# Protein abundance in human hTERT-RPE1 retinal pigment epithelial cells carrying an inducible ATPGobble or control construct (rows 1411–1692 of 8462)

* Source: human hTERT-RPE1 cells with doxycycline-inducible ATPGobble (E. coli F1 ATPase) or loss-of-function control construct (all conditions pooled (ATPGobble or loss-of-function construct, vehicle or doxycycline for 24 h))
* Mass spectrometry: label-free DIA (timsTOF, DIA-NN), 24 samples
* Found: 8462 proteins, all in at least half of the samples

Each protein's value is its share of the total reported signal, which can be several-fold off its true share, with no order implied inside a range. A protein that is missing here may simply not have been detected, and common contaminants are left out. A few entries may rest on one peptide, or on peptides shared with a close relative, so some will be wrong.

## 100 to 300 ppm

| gene name | description |
| --- | --- |
| AAK1 | AP2-associated protein kinase 1 |
| AASDHPPT | L-aminoadipate-semialdehyde dehydrogenase-phosphopantetheinyl transferase |
| ABHD14B | Putative protein-lysine deacylase ABHD14B |
| ACTA2 | Actin, aortic smooth muscle |
| ACTL6A | Actin-like protein 6A |
| ALDH1B1 | Aldehyde dehydrogenase X, mitochondrial |
| ANLN | Anillin |
| ARFGAP1 | ADP-ribosylation factor GTPase-activating protein 1 |
| ASL | Argininosuccinate lyase |
| ATP6V1C1 | V-type proton ATPase subunit C 1 |
| BAG6 | Large proline-rich protein BAG6 |
| BCCIP | BRCA2 and CDKN1A-interacting protein |
| BPNT1 | 3'(2'),5'-bisphosphate nucleotidase 1 |
| BROX | BRO1 domain-containing protein BROX |
| CIAPIN1 | Anamorsin |
| CIRBP | Cold-inducible RNA-binding protein |
| COPG2 | Coatomer subunit gamma-2 |
| COX7A2 | Cytochrome c oxidase subunit 7A2, mitochondrial |
| CSK | Tyrosine-protein kinase CSK |
| CSNK1G3 | Casein kinase I isoform gamma-3 |
| CSPG4 | Chondroitin sulfate proteoglycan 4 |
| CSRP2 | Cysteine and glycine-rich protein 2 |
| DCTD | Deoxycytidylate deaminase |
| DDX39A | ATP-dependent RNA helicase DDX39A |
| DERA | Deoxyribose-phosphate aldolase |
| DFFA | DNA fragmentation factor subunit alpha |
| DNAJC7 | DnaJ homolog subfamily C member 7 |
| DST | Dystonin |
| DTD1 | D-aminoacyl-tRNA deacylase 1 |
| DUSP3 | Dual specificity protein phosphatase 3 |
| EEA1 | Early endosome antigen 1 |
| EIF4ENIF1 | Eukaryotic translation initiation factor 4E transporter |
| ENAH | Protein enabled homolog |
| ENSA | Alpha-endosulfine |
| EPB41L2 | Band 4.1-like protein 2 |
| FBN1 | Fibrillin-1 |
| GALE | UDP-glucose 4-epimerase |
| GEMIN5 | Gem-associated protein 5 |
| GLB1 | Beta-galactosidase |
| GNAI3 | Guanine nucleotide-binding protein G(i) subunit alpha-3 |
| GSR | Glutathione reductase, mitochondrial |
| GSTM1 | Glutathione S-transferase Mu 1 |
| HLA-A | HLA class I histocompatibility antigen, A alpha chain |
| HMGB3 | High mobility group protein B3 |
| HSD17B4 | Peroxisomal multifunctional enzyme type 2 |
| IQGAP3 | Ras GTPase-activating-like protein IQGAP3 |
| KANK2 | KN motif and ankyrin repeat domain-containing protein 2 |
| NDUFAB1 | Acyl carrier protein, mitochondrial |
| NDUFS3 | NADH dehydrogenase [ubiquinone] iron-sulfur protein 3, mitochondrial |
| NEXN | Nexilin |
| P3H1 | Prolyl 3-hydroxylase 1 |
| PARN | Poly(A)-specific ribonuclease PARN |
| PGRMC2 | Membrane-associated progesterone receptor component 2 |
| PHF5A | PHD finger-like domain-containing protein 5A |
| PLAA | Phospholipase A-2-activating protein |
| PNN | Pinin |
| POLR2C | DNA-directed RNA polymerase II subunit RPB3 |
| PPP2R5D | Serine/threonine-protein phosphatase 2A 56 kDa regulatory subunit delta isoform |
| PPP6C | Serine/threonine-protein phosphatase 6 catalytic subunit |
| PROCR | Endothelial protein C receptor |
| PRPSAP2 | Phosphoribosyl pyrophosphate synthase-associated protein 2 |
| PRRC1 | Protein PRRC1 |
| PSMF1 | Proteasome inhibitor PI31 subunit |
| PURB | Transcriptional regulator protein Pur-beta |
| QDPR | Dihydropteridine reductase |
| RELA | Transcription factor p65 |
| SAFB | Scaffold attachment factor B1 |
| SAP18 | Histone deacetylase complex subunit SAP18 |
| SCAF8 | SR-related and CTD-associated factor 8 |
| SCAMP3 | Secretory carrier-associated membrane protein 3 |
| SMAD3 | Mothers against decapentaplegic homolog 3 |
| SMARCC2 | SWI/SNF complex subunit SMARCC2 |
| STAU1 | Double-stranded RNA-binding protein Staufen homolog 1 |
| TIMM13 | Mitochondrial import inner membrane translocase subunit Tim13 |
| TMEM165 | Putative divalent cation/proton antiporter TMEM165 |
| TNKS1BP1 | 182 kDa tankyrase-1-binding protein |
| TRIP13 | Pachytene checkpoint protein 2 homolog |
| TSG101 | Tumor susceptibility gene 101 protein |
| U2SURP | U2 snRNP-associated SURP motif-containing protein |
| YAP1 | Transcriptional coactivator YAP1 |

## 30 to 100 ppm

| symbol | name |
| --- | --- |
| ABI1 | Abl interactor 1 |
| ABRACL | Costars family protein ABRACL |
| ACOT9 | Acyl-coenzyme A thioesterase 9, mitochondrial |
| ADISSP | Adipose-secreted signaling protein |
| AFG2A | ATPase family gene 2 protein homolog A |
| AP3D1 | AP-3 complex subunit delta-1 |
| AP3S1 | AP-3 complex subunit sigma-1 |
| APMAP | Adipocyte plasma membrane-associated protein |
| APPL1 | DCC-interacting protein 13-alpha |
| ARF6 | ADP-ribosylation factor 6 |
| ARFGAP3 | ADP-ribosylation factor GTPase-activating protein 3 |
| ARFIP1 | Arfaptin-1 |
| ARGLU1 | Arginine and glutamate-rich protein 1 |
| ATP5MF | ATP synthase F(0) complex subunit f, mitochondrial |
| ATP5PB | ATP synthase peripheral stalk subunit b, mitochondrial |
| ATP6V0D1 | V-type proton ATPase subunit d 1 |
| ATP6V1D | V-type proton ATPase subunit D |
| BID | BH3-interacting domain death agonist |
| BIN1 | Myc box-dependent-interacting protein 1 |
| BRCC3 | Lys-63-specific deubiquitinase BRCC36 |
| BRIX1 | Ribosome biogenesis protein BRX1 homolog |
| BRK1 | Protein BRICK1 |
| CAB39 | Calcium-binding protein 39 |
| CARM1 | Histone-arginine methyltransferase CARM1 |
| CBFB | Core-binding factor subunit beta |
| CCNDBP1 | Cyclin-D1-binding protein 1 |
| CDC73 | Parafibromin |
| CHERP | Calcium homeostasis endoplasmic reticulum protein |
| CMAS | N-acylneuraminate cytidylyltransferase |
| CNOT3 | CCR4-NOT transcription complex subunit 3 |
| COLGALT1 | Procollagen galactosyltransferase 1 |
| COX5B | Cytochrome c oxidase subunit 5B, mitochondrial |
| CPSF2 | Cleavage and polyadenylation specificity factor subunit 2 |
| CPSF4 | Cleavage and polyadenylation specificity factor subunit 4 |
| CRYZ | Quinone oxidoreductase |
| CSNK2A2 | Casein kinase II subunit alpha' |
| CTNNBL1 | Beta-catenin-like protein 1 |
| CTSL | Procathepsin L |
| CUL2 | Cullin-2 |
| CUL3 | Cullin-3 |
| DDX18 | ATP-dependent RNA helicase DDX18 |
| DDX50 | ATP-dependent RNA helicase DDX50 |
| DECR1 | 2,4-dienoyl-CoA reductase [(3E)-enoyl-CoA-producing], mitochondrial |
| DKC1 | H/ACA ribonucleoprotein complex subunit DKC1 |
| DPY30 | Protein dpy-30 homolog |
| DRG2 | Developmentally-regulated GTP-binding protein 2 |
| DUS1L | tRNA-dihydrouridine(16/17) synthase [NAD(P)(+)]-like |
| EFHD2 | EF-hand domain-containing protein D2 |
| EIF2D | Eukaryotic translation initiation factor 2D |
| ELP1 | Elongator complex protein 1 |
| EPB41L3 | Band 4.1-like protein 3 |
| EPN1 | Epsin-1 |
| ERP44 | Endoplasmic reticulum resident protein 44 |
| EXOSC6 | Exosome complex component MTR3 |
| FAM120A | Constitutive coactivator of PPAR-gamma-like protein 1 |
| FBXO7 | F-box only protein 7 |
| FHIP2A | FHF complex subunit HOOK interacting protein 2A |
| FIP1L1 | Pre-mRNA 3'-end-processing factor FIP1 |
| FKBP8 | Peptidyl-prolyl cis-trans isomerase FKBP8 |
| FLOT1 | Flotillin-1 |
| GBA1 | Lysosomal acid glucosylceramidase |
| GGA2 | ADP-ribosylation factor-binding protein GGA2 |
| GIPC1 | PDZ domain-containing protein GIPC1 |
| GLRX | Glutaredoxin-1 |
| GLS | Glutaminase kidney isoform, mitochondrial |
| GMPR2 | GMP reductase 2 |
| GOLGB1 | Golgin subfamily B member 1 |
| GOLIM4 | Golgi integral membrane protein 4 |
| GOLT1B | Vesicle transport protein GOT1B |
| GOT2 | Aspartate aminotransferase, mitochondrial |
| GPX8 | Probable glutathione peroxidase 8 |
| GYG1 | Glycogenin-1 |
| HAGH | Hydroxyacylglutathione hydrolase, mitochondrial |
| HCFC1 | Host cell factor 1 |
| HDHD2 | Haloacid dehalogenase-like hydrolase domain-containing protein 2 |
| HIBADH | 3-hydroxyisobutyrate dehydrogenase, mitochondrial |
| HM13 | Signal peptide peptidase |
| HMGN2 | Non-histone chromosomal protein HMG-17 |
| HMOX2 | Heme oxygenase 2 |
| HSPBP1 | Hsp70-binding protein 1 |
| HUWE1 | E3 ubiquitin-protein ligase HUWE1 |
| ITGAV | Integrin alpha-V |
| ITPA | Inosine triphosphate pyrophosphatase |
| KCTD9 | BTB/POZ domain-containing protein KCTD9 |
| KDM2A | Lysine-specific demethylase 2A |
| KIAA1671 | Uncharacterized protein KIAA1671 |
| KIF11 | Kinesin-like protein KIF11 |
| KPNA7 | Importin subunit alpha-8 |
| KRAS | GTPase KRas |
| KTN1 | Kinectin |
| LAMC1 | Laminin subunit gamma-1 |
| LAMP2 | Lysosome-associated membrane glycoprotein 2 |
| LANCL1 | Glutathione S-transferase LANCL1 |
| LARP1 | La-related protein 1 |
| LMAN1 | Protein ERGIC-53 |
| LMAN2 | Vesicular integral-membrane protein VIP36 |
| LSM4 | U6 snRNA-associated Sm-like protein LSm4 |
| LUC7L3 | Luc7-like protein 3 |
| M6PR | Cation-dependent mannose-6-phosphate receptor |
| MAP4K4 | Mitogen-activated protein kinase kinase kinase kinase 4 |
| MAPK14 | Mitogen-activated protein kinase 14 |
| MINPP1 | Multiple inositol polyphosphate phosphatase 1 |
| MPRIP | Myosin phosphatase Rho-interacting protein |
| MPZL1 | Myelin protein zero-like protein 1 |
| MRPL39 | Large ribosomal subunit protein mL39 |
| MRPS22 | Small ribosomal subunit protein mS22 |
| MSH2 | DNA mismatch repair protein Msh2 |
| MTA2 | Metastasis-associated protein MTA2 |
| MTDH | Protein LYRIC |
| MVD | Diphosphomevalonate decarboxylase |
| MYO1B | Unconventional myosin-Ib |
| NACC1 | Nucleus accumbens-associated protein 1 |
| NAXE | NAD(P)H-hydrate epimerase |
| NCDN | Neurochondrin |
| NDUFA9 | NADH dehydrogenase [ubiquinone] 1 alpha subcomplex subunit 9, mitochondrial |
| NDUFS1 | NADH-ubiquinone oxidoreductase 75 kDa subunit, mitochondrial |
| NDUFS2 | NADH dehydrogenase [ubiquinone] iron-sulfur protein 2, mitochondrial |
| NDUFS8 | NADH dehydrogenase [ubiquinone] iron-sulfur protein 8, mitochondrial |
| NELFCD | Negative elongation factor C/D |
| NELFE | Negative elongation factor E |
| NIF3L1 | NIF3-like protein 1 |
| NOC2L | Nucleolar complex protein 2 homolog |
| NOL11 | Nucleolar protein 11 |
| NOP56 | Nucleolar protein 56 |
| NSA2 | Ribosome biogenesis protein NSA2 homolog |
| NUDCD2 | NudC domain-containing protein 2 |
| NUP54 | Nucleoporin p54 |
| PABPN1 | Polyadenylate-binding protein 2 |
| PARP4 | Protein mono-ADP-ribosyltransferase PARP4 |
| PARVA | Alpha-parvin |
| PDCD10 | Programmed cell death protein 10 |
| PDLIM2 | PDZ and LIM domain protein 2 |
| PDXDC1 | Pyridoxal-dependent decarboxylase domain-containing protein 1 |
| PDXK | Pyridoxal kinase |
| PEF1 | Peflin |
| PELO | Protein pelota homolog |
| PHF23 | PHD finger protein 23 |
| PIN4 | Peptidyl-prolyl cis-trans isomerase NIMA-interacting 4 |
| PODXL | Podocalyxin |
| PON2 | Serum paraoxonase/arylesterase 2 |
| PPIC | Peptidyl-prolyl cis-trans isomerase C |
| PPIH | Peptidyl-prolyl cis-trans isomerase H |
| PRKCA | Protein kinase C alpha type |
| PRKRA | Interferon-inducible double-stranded RNA-dependent protein kinase activator A |
| PRPF40A | Pre-mRNA-processing factor 40 homolog A |
| PSMD10 | 26S proteasome non-ATPase regulatory subunit 10 |
| PSMG1 | Proteasome assembly chaperone 1 |
| PTRH2 | Peptidyl-tRNA hydrolase 2, mitochondrial |
| PXN | Paxillin |
| PYGL | Glycogen phosphorylase, liver form |
| QKI | KH domain-containing RNA-binding protein QKI |
| RAB13 | Ras-related protein Rab-13 |
| RAB3GAP1 | Rab3 GTPase-activating protein catalytic subunit |
| RAB3GAP2 | Rab3 GTPase-activating protein non-catalytic subunit |
| RAB5A | Ras-related protein Rab-5A |
| RAB5B | Ras-related protein Rab-5B |
| RAD23A | UV excision repair protein RAD23 homolog A |
| RAPH1 | Ras-associated and pleckstrin homology domains-containing protein 1 |
| RIOX2 | Ribosomal oxygenase 2 |
| SCARB2 | Lysosome membrane protein 2 |
| SDHA | Succinate dehydrogenase [ubiquinone] flavoprotein subunit, mitochondrial |
| SEC14L2 | SEC14-like protein 2 |
| SEH1L | Nucleoporin SEH1 |
| SEPHS1 | Selenide, water dikinase 1 |
| SETD7 | Histone-lysine N-methyltransferase SETD7 |
| SKIC8 | Superkiller complex protein 8 |
| SMARCC1 | SWI/SNF complex subunit SMARCC1 |
| SMC1A | Structural maintenance of chromosomes protein 1A |
| SNRNP40 | U5 small nuclear ribonucleoprotein 40 kDa protein |
| SNRPA | U1 small nuclear ribonucleoprotein A |
| SNW1 | SNW domain-containing protein 1 |
| SNX2 | Sorting nexin-2 |
| SNX5 | Sorting nexin-5 |
| SNX9 | Sorting nexin-9 |
| SORD | Sorbitol dehydrogenase |
| SPART | Spartin |
| SQOR | Sulfide:quinone oxidoreductase, mitochondrial |
| SRPRA | Signal recognition particle receptor subunit alpha |
| SRRT | Serrate RNA effector molecule homolog |
| SRSF5 | Serine/arginine-rich splicing factor 5 |
| STAT3 | Signal transducer and activator of transcription 3 |
| SYNJ2 | Synaptojanin-2 |
| TBCD | Tubulin-specific chaperone D |
| TIPRL | TIP41-like protein |
| TMCO1 | Calcium load-activated calcium channel |
| TMED4 | Transmembrane emp24 domain-containing protein 4 |
| TMEM109 | Voltage-gated monoatomic cation channel TMEM109 |
| TSNAX | Translin-associated protein X |
| TTC1 | Tetratricopeptide repeat protein 1 |
| TUBG1 | Tubulin gamma-1 chain |
| TXLNA | Alpha-taxilin |
| UBA3 | NEDD8-activating enzyme E1 catalytic subunit |
| UBE2S | Ubiquitin-conjugating enzyme E2 S |
| UBE2Z | Ubiquitin-conjugating enzyme E2 Z |
| UBFD1 | Ubiquitin domain-containing protein UBFD1 |
| UFC1 | Ubiquitin-fold modifier-conjugating enzyme 1 |
| UFL1 | E3 UFM1-protein ligase 1 |
| UNC45A | Protein unc-45 homolog A |
| USP9X | Ubiquitin carboxyl-terminal hydrolase 9X |
| VASN | Vasorin |
| WNK1 | Serine/threonine-protein kinase WNK1 |
| XRN2 | 5'-3' exoribonuclease 2 |